## CHORDC1, Cysteine and histidine-rich domain-containing protein 1 in Homo sapiens (entries 1 to 253 of 1015)

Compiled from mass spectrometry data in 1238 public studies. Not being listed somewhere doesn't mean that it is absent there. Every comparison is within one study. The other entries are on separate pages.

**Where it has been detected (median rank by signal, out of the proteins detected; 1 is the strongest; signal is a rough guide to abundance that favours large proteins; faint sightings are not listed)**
• SCaBER cells  rank 170 of 5400 (1 study)
• OVCAR-8 cells  rank 190 of 6000 (3 studies, 160 to 800)
• MUTZ-3 cells  rank 160 of 4200 (1 study)
• SNU-423 cells  rank 240 of 6600 (1 study)
• LM3 cells  rank 220 of 5300 (1 study)
• 1321N1 cells  rank 350 of 11000 (1 study)
• HEK293T cells (Homo sapiens with Severe acute respiratory syndrome coronavirus 2)  rank 270 of 5200 (1 study)
• HaCaT cells (Homo sapiens with Human alphaherpesvirus 1)  rank 310 of 5800 (1 study)
• SK-MEL-147 cells  rank 370 of 8000 (1 study)
• SK-N-BE(2) cells (Homo sapiens with Human alphaherpesvirus 3)  rank 310 of 5600 (1 study)
• RS4;11 cells  rank 330 of 5800 (1 study)
• A549-ACE2 cells (Homo sapiens with Severe acute respiratory syndrome-related coronavirus)  rank 340 of 5700 (1 study)
• A549 cells (Homo sapiens with Simian adenovirus Y25 with Severe acute respiratory syndrome coronavirus 2)  rank 370 of 6400 (1 study)
• LP-1 cells  rank 430 of 8100 (1 study)
• osteosarcoma cells  rank 400 of 7100 (1 study)
• LS180 cells  rank 540 of 11000 (1 study)
• A1847 cells  rank 340 of 4400 (1 study)
• SW480 cells  rank 430 of 6500 (9 studies, middle half 400 to 1600)
• colon cancer cells  rank 420 of 6100 (1 study)
• UM-UC-3 cells  rank 350 of 4100 (2 studies, 340 to 360)
• PANC-1 and stellate cell co-culture  rank 260 of 2200 (1 study)
• HCT116 cells  rank 400 of 5100 (34 studies, middle half 300 to 570)
• OV81.2 cells  rank 470 of 7200 (1 study)
• HUVEC-CS cells  rank 440 of 5900 (1 study)
• OECM-1 cells  rank 470 of 6700 (1 study)
• ACH-3P cells  rank 290 of 2600 (1 study)
• giant cell tumor of bone cells  rank 510 of 7000 (1 study)
• low-grade serous ovarian cancer cells  rank 360 of 3400 (1 study)
• pancreatic cancer cells  rank 500 of 6300 (3 studies, 490 to 1600)
• A431/CCKBR cells  rank 370 of 3500 (1 study)
• U2OS cells  rank 440 of 4800 (20 studies, middle half 320 to 810)
• LS1034 cells  rank 560 of 7900 (1 study)
• Caco-2 cells  rank 430 of 4500 (7 studies, 190 to 1200)
• NCI-H1568 cells  rank 550 of 7200 (1 study)
• KG-1 cells  rank 500 of 6000 (1 study)
• SW1990 cells  rank 550 of 7000 (1 study)
• 293T cells (Homo sapiens with Severe acute respiratory syndrome coronavirus 2)  rank 570 of 7600 (1 study)
• SW480 and SW620 cells  rank 400 of 3700 (1 study)
• ES-2 cells  rank 460 of 4800 (1 study)
• 293T cells  rank 480 of 5400 (2 studies, 410 to 550)
• OCI-Ly1 cells  rank 590 of 7900 (1 study)
• RKO cells  rank 490 of 5200 (9 studies, middle half 360 to 560)
• Ramos cells  rank 450 of 4500 (5 studies, 80 to 760)
• KMS-34 cells  rank 470 of 4700 (1 study)
• JeKo-1 cells  rank 520 of 5500 (1 study)
• A549-ACE2 cells  rank 540 of 5700 (3 studies, 370 to 820)
• MKN cells  rank 340 of 2200 (1 study)
• Caco-2 cells (Homo sapiens with Severe acute respiratory syndrome coronavirus 2)  rank 520 of 5100 (4 studies, 170 to 1500)
• fibroblasts (Homo sapiens with human cytomegalovirus)  rank 590 of 6600 (1 study)
• A673 cells  rank 560 of 5900 (2 studies, 560 to 570)
• Kasumi-1 cells  rank 490 of 4500 (3 studies, 380 to 720)
• OCI-AML2 cells  rank 530 of 5200 (2 studies, 330 to 730)
• trophectoderm-like cells  rank 680 of 8600 (1 study)
• T-ALL cells  rank 640 of 7500 (1 study)
• A549-ACE2 cells (Homo sapiens with Severe acute respiratory syndrome coronavirus 2)  rank 560 of 5700 (3 studies, 370 to 740)
• NLF cells  rank 450 of 3600 (1 study)
• Jurkat cells  rank 580 of 5900 (18 studies, middle half 410 to 770)
• LS174T cells  rank 520 of 4700 (2 studies, 480 to 560)
• AC16 cells (Homo sapiens with Severe acute respiratory syndrome coronavirus 2)  rank 500 of 4400 (1 study)
• SW620 cells  rank 540 of 5000 (6 studies, 360 to 1500)
• SKOV3-IP1 cells  rank 610 of 6300 (1 study)
• UT-7 cells  rank 590 of 5900 (1 study)
• MRC-5 cells (Homo sapiens with Simian adenovirus Y25 with Severe acute respiratory syndrome coronavirus 2)  rank 590 of 5900 (1 study)
• GP2d cells  rank 610 of 6200 (1 study)
• SD-1 cells  rank 590 of 5700 (1 study)
• KG-1a cells  rank 610 of 6000 (1 study)
• NALM-6 cells  rank 720 of 8100 (1 study)
• BLM cells  rank 710 of 7700 (1 study)
• HEK293A cells  rank 540 of 4400 (1 study)
• NT2-D1 cells  rank 560 of 4800 (1 study)
• blastocyst  rank 620 of 5800 (1 study)
• cultured cancer cells  rank 750 of 8300 (1 study)
• Huh7 xenograft tumor (Homo sapiens with Mus musculus)  rank 550 of 4400 (1 study)
• A549 cells (Homo sapiens with Severe acute respiratory syndrome coronavirus 2)  rank 530 of 4100 (4 studies, 380 to 820)
• OCI-AML5 cells  rank 640 of 5900 (1 study)
• stem cell-derived cerebral organoids  rank 620 of 5600 (1 study)
• Panc-1 cells  rank 630 of 5600 (8 studies, middle half 460 to 790)
• HPNE cells  rank 590 of 4900 (1 study)
• HFFF2 cells (Homo sapiens with Human betaherpesvirus 5)  rank 700 of 6800 (1 study)
• SIG-M5 cells  rank 660 of 5800 (1 study)
• ERα-CALUX cells  rank 590 of 4700 (1 study)
• HaCaT cells  rank 490 of 3200 (8 studies, middle half 310 to 1100)
• RD cells (Homo sapiens with Enterovirus A71)  rank 440 of 2600 (1 study)
• 2-cell embryo  rank 680 of 6100 (1 study)
• K562 cells  rank 670 of 5900 (23 studies, middle half 530 to 1000)
• A549 cells  rank 690 of 6200 (33 studies, middle half 540 to 980)
• SCC13 cells  rank 580 of 4400 (1 study)
• A375 cells  rank 670 of 5800 (15 studies, middle half 540 to 1000)
• A375R cells  rank 660 of 5600 (1 study)
• OCI cells  rank 480 of 2900 (1 study)
• SK-N-BE(2) cells  rank 730 of 6600 (2 studies, 330 to 1100)
• HEK293T cells  rank 620 of 4700 (50 studies, middle half 380 to 880)
• Panc 10.05 cells  rank 670 of 5500 (1 study)
• ML-2 cells  rank 690 of 5800 (1 study)
• Mono-Mac-6 cells  rank 700 of 6000 (1 study)
• OPM-2 cells  rank 820 of 8100 (1 study)
• OCI-AML3 cells  rank 610 of 4300 (3 studies, 540 to 910)
• 92-1 cells  rank 510 of 2900 (1 study)
• pluripotent stem cell-derived neurons  rank 600 of 4100 (1 study)
• LNCaP AI cells  rank 780 of 6700 (1 study)
• JJN-3 cells  rank 870 of 8400 (1 study)
• Ishikawa cells  rank 700 of 5400 (2 studies, 650 to 750)
• mammary epithelial and breast cancer cell lines  rank 630 of 4300 (1 study)
• HCC1937 cells  rank 610 of 4100 (1 study)
• Huh-7 Lunet cells  rank 500 of 2700 (1 study)
• GSC456 glioblastoma stem cells  rank 800 of 7000 (1 study)
• HAP1 cells  rank 810 of 7000 (12 studies, middle half 700 to 950)
• Huh7 cells (Homo sapiens with Severe acute respiratory syndrome coronavirus 2)  rank 740 of 5900 (2 studies, 300 to 1200)
• SEM cells  rank 870 of 8100 (1 study)
• pancreatic cancer cell lines  rank 580 of 3500 (1 study)
• SK-MEL-2 cells  rank 790 of 6600 (1 study)
• Flp-In 293 cells  rank 860 of 7700 (1 study)
• MIA PaCa-2 cells  rank 700 of 5200 (12 studies, middle half 580 to 800)
• C-28/I2 cells  rank 610 of 3800 (1 study)
• microglia  rank 830 of 7200 (1 study)
• HEK293 cells  rank 730 of 5500 (52 studies, middle half 520 to 1100)
• CCRF-CEM cells  rank 600 of 3600 (1 study)
• PSN1 cells  rank 940 of 8900 (1 study)
• PC-3 and PC-3M cells  rank 510 of 2600 (1 study)
• H4 neuroglioma cells  rank 590 of 3500 (1 study)
• HCCLM3 cells  rank 760 of 5800 (1 study)
• HEL92.1.7 cells  rank 760 of 5800 (1 study)
• cervical squamous cell carcinoma cells  rank 800 of 6300 (1 study)
• HMy2.C1R cells  rank 890 of 7700 (1 study)
• KBM-7 cells  rank 880 of 7500 (1 study)
• SNU-C5 cells (Homo sapiens with Escherichia coli)  rank 960 of 9100 (1 study)
• WM-266-4 cells  rank 500 of 2500 (1 study)
• T47D cells  rank 660 of 4300 (8 studies, middle half 450 to 940)
• SU-DIPGXIII cells  rank 520 of 2600 (1 study)
• MM6 cells  rank 790 of 5900 (1 study)
• Huh1 cells  rank 780 of 5900 (2 studies, 570 to 1000)
• A549-hACE2 cells (Homo sapiens with Severe acute respiratory syndrome coronavirus 2)  rank 840 of 6700 (1 study)
• U1 cells (Homo sapiens with Human immunodeficiency virus 1)  rank 830 of 6400 (1 study)
• iPSC-derived myoblasts  rank 780 of 5700 (1 study)
• 2102Ep cells  rank 590 of 3200 (1 study)
• U251 cells  rank 770 of 5400 (3 studies, 750 to 1300)
• Patu-T cells  rank 560 of 2800 (1 study)
• lymphoma cell lines  rank 1000 of 9100 (1 study)
• GAMG cells  rank 890 of 7000 (2 studies, 840 to 940)
• JSQ-3 cells  rank 610 of 3300 (1 study)
• T-REx-293 cells  rank 900 of 7100 (2 studies, 570 to 1200)
• KARPAS-45 cells  rank 620 of 3400 (1 study)
• MEL202 R625G-DEG cells  rank 960 of 7900 (1 study)
• Hep3B2.1-7 cells  rank 870 of 6600 (1 study)
• SUM159PT cells  rank 810 of 5600 (5 studies, 480 to 1200)
• NCI-H2030 cells  rank 820 of 5600 (2 studies, 510 to 1100)
• MRC-5 cells  rank 750 of 4700 (2 studies, 640 to 860)
• hESC-derived organoids  rank 920 of 7200 (1 study)
• RC-K8 cells  rank 970 of 7800 (1 study)
• HEK293T cells (Homo sapiens with Human immunodeficiency virus 1)  rank 320 of 880 (1 study)
• germinal vesicle oocytes  rank 850 of 6000 (1 study)
• SNU-C5 cells  rank 980 of 8000 (1 study)
• C1R cells  rank 520 of 2200 (1 study)
• BT-549 cells  rank 850 of 5900 (4 studies, 550 to 1600)
• 451Lu cells  rank 700 of 4000 (1 study)
• embryonic stem cells  rank 930 of 7100 (6 studies, 580 to 1300)
• OE33 cells  rank 750 of 4600 (2 studies, 720 to 780)
• A549-hACE2 cells  rank 910 of 6700 (1 study)
• K029A cells  rank 900 of 6600 (1 study)
• neuroblastoma cells  rank 580 of 2700 (2 studies, 480 to 680)
• bone marrow mesenchymal stem cells  rank 940 of 7100 (1 study)
• HK-2 cells (Homo sapiens with Severe acute respiratory syndrome coronavirus 2)  rank 740 of 4300 (1 study)
• NB4 cells  rank 790 of 4900 (2 studies, 710 to 860)
• U937 cells  rank 820 of 5400 (6 studies, 400 to 1200)
• SKM-1 cells  rank 870 of 6000 (1 study)
• ovarian clear cell carcinoma cells  rank 880 of 6100 (1 study)
• A2780 cells  rank 880 of 6100 (4 studies, 460 to 1200)
• cultured breast cell line  rank 940 of 6900 (1 study)
• T2 cells  rank 780 of 4700 (1 study)
• HT-1080 cells  rank 800 of 5000 (5 studies, 390 to 1400)
• JHOC-5 cells  rank 940 of 6900 (2 studies, 600 to 1300)
• Ewing sarcoma cells  rank 970 of 7300 (1 study)
• bladder cancer cell lines  rank 790 of 4900 (1 study)
• NCI-H1650 cells  rank 660 of 3300 (1 study)
• induced pluripotent stem cells  rank 960 of 7000 (20 studies, middle half 800 to 1400)
• SQ20B cells  rank 650 of 3200 (1 study)
• DLD-1 cells  rank 750 of 4200 (8 studies, middle half 590 to 1100)
• KM12L4a cells  rank 860 of 5600 (1 study)
• iPSC-derived cardiomyocyte differentiation culture  rank 760 of 4400 (1 study)
• SUIT-2 cells  rank 560 of 2300 (2 studies, 350 to 760)
• LOUCY cells  rank 700 of 3600 (1 study)
• MOLT-4 cells  rank 870 of 5600 (2 studies, 850 to 890)
• HCT-15 cells  rank 900 of 5900 (2 studies, 870 to 920)
• cancer cell lines  rank 980 of 6900 (2 studies, 770 to 1200)
• lymphoblastoid cells  rank 710 of 3600 (2 studies, 620 to 790)
• 143B cells  rank 790 of 4500 (1 study)
• gastric cancer cell lines  rank 1000 of 7500 (1 study)
• QBI-293 cells  rank 980 of 7000 (1 study)
• PEER cells  rank 680 of 3400 (1 study)
• MOLT-16 cells  rank 690 of 3400 (1 study)
• NCI-H1975 cells  rank 880 of 5500 (2 studies, 770 to 990)
• SaOS-2 cells  rank 990 of 7000 (1 study)
• PC-3 cells  rank 900 of 5800 (10 studies, middle half 810 to 1000)
• BxPC-3 cells  rank 690 of 3300 (3 studies, 290 to 690)
• SK-HEP-1 cells  rank 720 of 3600 (1 study)
• HFFF-TERT fibroblasts  rank 990 of 6900 (2 studies, 850 to 1100)
• NCI-H660 cells  rank 1200 of 9500 (1 study)
• hippocampal graft (Homo sapiens with Mus musculus)  rank 1000 of 7600 (1 study)
• HFFF-TERT fibroblasts (Homo sapiens with Vaccinia virus)  rank 1000 of 6900 (2 studies, 860 to 1200)
• SET-2 cells  rank 930 of 5900 (1 study)
• Huh7 cells  rank 1000 of 7000 (12 studies, middle half 760 to 1300)
• hematopoietic stem cells  rank 720 of 3500 (1 study)
• C-33 A cells  rank 450 of 1400 (1 study)
• SK-N-BE(2)-C cells  rank 840 of 4700 (1 study)
• MO3.13 cells  rank 550 of 2000 (3 studies, 360 to 920)
• H1975 cells  rank 670 of 3000 (1 study)
• SUP-T1 cells  rank 640 of 2700 (2 studies, 520 to 760)
• HPB-ALL cells  rank 700 of 3200 (1 study)
• HL-60 cells  rank 900 of 5400 (5 studies, 510 to 1900)
• LUHMES cells  rank 850 of 4700 (2 studies, 800 to 900)
• iPSC-derived astrocytes (Homo sapiens with JC polyomavirus)  rank 1100 of 7600 (1 study)
• trophoblast stem cells  rank 900 of 5200 (2 studies, 780 to 1000)
• NUGC cells  rank 590 of 2200 (1 study)
• colorectal cancer organoids  rank 990 of 6200 (3 studies, 810 to 1500)
• BE(2)-C cells  rank 930 of 5400 (2 studies, 830 to 1000)
• MOLM-13 cells  rank 880 of 4800 (4 studies, 360 to 1200)
• iPSC-derived neurons  rank 1000 of 6800 (6 studies, 700 to 4200)
• HFFF-TERT fibroblasts (Homo sapiens with Human betaherpesvirus 5)  rank 1100 of 7000 (2 studies, 910 to 1200)
• H460 cells  rank 870 of 4800 (2 studies, 770 to 970)
• HEK293 Flp-In cells  rank 1200 of 8400 (1 study)
• Caki-1 cells  rank 610 of 2300 (2 studies, 420 to 800)
• MelJuSo cells  rank 910 of 5000 (2 studies, 810 to 1000)
• HLE-B3 cells  rank 870 of 4600 (1 study)
• AGS cells  rank 930 of 5300 (3 studies, 840 to 1100)
• LNCaP cells  rank 910 of 5000 (8 studies, middle half 820 to 980)
• MV4-11 cells  rank 1000 of 6300 (6 studies, 730 to 2000)
• osteoblasts  rank 1100 of 7100 (1 study)
• prostate cancer cells  rank 1100 of 7100 (3 studies, 760 to 1300)
• BJ-5ta cells  rank 1000 of 6400 (1 study)
• T24 cells  rank 860 of 4400 (4 studies, 530 to 1700)
• A549 cells (Homo sapiens with Influenza B virus)  rank 960 of 5300 (1 study)
• SCC61 cells  rank 760 of 3300 (1 study)
• naive pluripotent stem cells  rank 870 of 4300 (1 study)
• RPMI-8226 cells  rank 1000 of 6200 (2 studies, 600 to 1500)
• iPSC-derived retinal pigment epithelium  rank 1200 of 7600 (1 study)
• BJ fibroblasts  rank 670 of 2500 (1 study)
• A549 cells (Homo sapiens with Influenza A virus)  rank 1100 of 7100 (4 studies, 830 to 2000)
• PL-21 cells  rank 1000 of 5700 (1 study)
• iPSC-derived neuronal cells  rank 1200 of 7600 (1 study)
• MDA-MB-468 cells  rank 1000 of 5600 (5 studies, 520 to 1000)
• A-498 cells  rank 990 of 5300 (2 studies, 870 to 1100)
• Calu-3 cells (Homo sapiens with Severe acute respiratory syndrome coronavirus 2)  rank 1200 of 7400 (4 studies, 970 to 1600)
• luminal progenitor cells  rank 1000 of 5800 (1 study)
• SU.86.86 cells  rank 1200 of 7900 (1 study)
• neural progenitor cells  rank 1000 of 5700 (5 studies, 540 to 1300)
• glioblastoma cells  rank 1100 of 6400 (5 studies, 720 to 3600)
• PLB-985 cells  rank 1100 of 5900 (1 study)
• low-grade serous ovarian carcinoma cell lines  rank 1000 of 5500 (1 study)
• memory T cells  rank 1000 of 5500 (1 study)
• A431 cells  rank 1100 of 6200 (4 studies, 680 to 2000)
• bronchial epithelial cells (Homo sapiens with Severe acute respiratory syndrome coronavirus 2)  rank 1000 of 5400 (1 study)
• iPSC-derived neural cells  rank 1300 of 8300 (1 study)
• P12-ICHIKAWA cells  rank 800 of 3300 (1 study)